NP_001231230.1 (importin-5) in Sus scrofa

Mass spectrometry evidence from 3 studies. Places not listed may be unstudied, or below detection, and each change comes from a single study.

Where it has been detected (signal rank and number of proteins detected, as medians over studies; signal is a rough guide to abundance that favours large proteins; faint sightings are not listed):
muscle satellite cells  #260 of 2700 (1 study)
skeletal muscle (thigh)  #400 of 1700 (1 study)
skeletal muscle  #410 of 1800 (2 studies, 380 to 430)
skeletal muscle (upper arm)  #400 of 1600 (1 study)
triceps brachii muscle  #390 of 950 (1 study)
biceps femoris muscle  #390 of 910 (1 study)
heart  #490 of 1300 (2 studies, 450 to 530)

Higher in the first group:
skeletal muscle of domestic pigs; DMD exon 52 deletion vs wild type, 4 months old: 2.3-fold (n=4)